# Perm1 (PGC-1 and ERR-induced regulator in muscle protein 1) in Mus musculus

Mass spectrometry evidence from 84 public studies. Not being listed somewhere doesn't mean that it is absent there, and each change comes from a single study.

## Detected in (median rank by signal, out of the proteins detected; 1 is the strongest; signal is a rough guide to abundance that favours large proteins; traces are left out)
right ventricle | rank 750 of 4800 (4 studies, 660 to 1100)
left ventricle | rank 790 of 4700 (6 studies, 620 to 1000)
heart infarct border zone | rank 650 of 2900 (1 study)
left atrium | rank 920 of 5300 (2 studies, 910 to 930)
right atrium | rank 1000 of 5500 (2 studies, 880 to 1200)
heart | rank 840 of 3500 (32 studies, middle half 680 to 1100)
muscle-tendon junction | rank 850 of 3400 (1 study)
heart left ventricle | rank 830 of 3200 (6 studies, 440 to 1100)
soleus muscle | rank 1200 of 4500 (6 studies, 930 to 1400)
diaphragm | rank 1500 of 6100 (1 study)
cardiomyocytes | rank 800 of 1800 (3 studies, 780 to 810)
skeletal muscle | rank 1400 of 3700 (11 studies, middle half 1100 to 1800)
tibialis anterior muscle | rank 1200 of 2500 (2 studies, 920 to 1600)
gastrocnemius muscle | rank 1600 of 3800 (4 studies, 760 to 2000)
brown adipose tissue | rank 2200 of 6300 (2 studies, 2000 to 2400)
triceps brachii muscle | rank 1300 of 2000 (1 study)
tendon | rank 1800 of 3600 (1 study)
quadriceps muscle | rank 1900 of 3100 (3 studies, 1400 to 2100)
muscle | rank 2200 of 3500 (1 study)

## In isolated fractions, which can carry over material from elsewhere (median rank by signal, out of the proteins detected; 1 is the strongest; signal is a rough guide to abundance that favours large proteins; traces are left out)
skeletal muscle, insoluble fraction | rank 290 of 1800 (1 study)
heart, membranes | rank 480 of 3800 (2 studies, 330 to 620)
heart, integral membranes | rank 270 of 1100 (1 study)
heart, mitochondria | rank 400 of 1500 (4 studies, 220 to 650)
gastrocnemius muscle, soluble fraction | rank 720 of 4300 (1 study)
heart, decellularized extracellular matrix | rank 720 of 2600 (1 study)

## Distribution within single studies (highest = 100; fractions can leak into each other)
right ventricle 100, left ventricle 78, left atrium 47, right atrium 37
heart 100, skeletal muscle 39, stomach 5

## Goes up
biceps femoris muscle of young mice | voluntary wheel running vs sedentary, male mice at ZT4 | 1.6× (n=3)
biceps femoris muscle of young mice | voluntary wheel running vs sedentary, female mice at ZT4 | 1.9× (n=3)
interscapular brown adipose tissue of mice | high-fat diet vs normal chow diet | 2.5× (n=4)
brown adipose tissue of mice | 12 weeks high-fat diet vs chow diet, in wild type | 8.1× (n=4)
brown adipose tissue of adult male C57BL/6J mice | diet-induced obesity (high-fat diet) vs normal chow control | 2.4× (n=6)
subcutaneous white adipose tissue of male C57BL/6J mice | cold (5 °C) vs thermoneutral (30 °C), 3 weeks | 2.4× (n=5)

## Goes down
heart tissue of mice | heterozygous Chchd10 mutant knock-in vs wild type | 1.7× (n=4)
Percoll-purified mitochondria from hearts of mice | Mterf4 knockout vs control | 1.9× (n=4)
Percoll-purified mitochondria from hearts of mice | Twnk knockout vs control | 1.7× (n=3)
hearts of mice | AAV wild-type Rbm20 vs PBS, in wild-type mice | 1.4× (n=4)
NP-40 soluble fraction of left ventricles of 14-17 week old mice | Rbm20 P635L knock-in vs wild type | 1.5× (n=6)
NP-40 soluble fraction of left ventricles of 14-17 week old mice | Rbm20 R636Q knock-in vs wild type | 1.9× (n=6)
right ventricle of mice | Pkp2 conditional knockout vs control | 1.7× (n=5)
tibialis anterior skeletal muscle of adult mice | p300/CBP double knockout (day 5) vs wild type | 1.3× (n=3)

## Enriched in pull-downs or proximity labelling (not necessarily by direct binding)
hearts of adult mice | anti-Yap IP vs IgG control IP | quantified only in Yap IP (n=8)

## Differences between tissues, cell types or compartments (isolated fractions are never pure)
heart tissue of mice | left atrium vs left ventricle | 1.6× lower (n=3)
heart tissue of mice | right atrium vs right ventricle | 2.6× lower (n=3)
soleus muscle of mice, dissected into parts | tendon vs central muscle | 2.7× lower (n=4)
soleus muscle of mice, dissected into parts | tendon vs muscle-tendon junction | 2.4× lower (n=4)

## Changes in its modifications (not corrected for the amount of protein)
S176 phosphorylation (Q149B8): left ventricle tissue of adult mice | enalapril and metoprolol vs saline, in sham-operated mice | 2.5× higher (n=6)
S289 phosphorylation (Q149B8): left ventricle tissue of adult mice | enalapril and metoprolol vs saline, in sham-operated mice | 3.4× higher (n=6)